## atp5h – ATP synthase subunit d, mitochondrial in Danio rerio

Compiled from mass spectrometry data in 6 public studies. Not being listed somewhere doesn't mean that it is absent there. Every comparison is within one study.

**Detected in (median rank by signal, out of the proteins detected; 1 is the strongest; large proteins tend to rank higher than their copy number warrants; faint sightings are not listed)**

ventricle [no. 47 of 5000 (1 study)]
larval trunk [no. 75 of 5700 (1 study)]
atrium [no. 74 of 5300 (1 study)]
heart ventricle [no. 43 of 440 (1 study)]
larva [no. 240 of 3700 (2 studies, 190 to 300)]
embryo [no. 420 of 7700 (1 study)]

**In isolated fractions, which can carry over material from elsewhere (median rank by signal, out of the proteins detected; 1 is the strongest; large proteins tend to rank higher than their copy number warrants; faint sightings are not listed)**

heart ventricle, half-decellularized extracellular matrix [no. 81 of 370 (1 study)]

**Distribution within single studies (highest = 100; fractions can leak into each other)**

fractions of heart ventricle: whole 100, half-decellularized extracellular matrix 48, decellularized extracellular matrix 15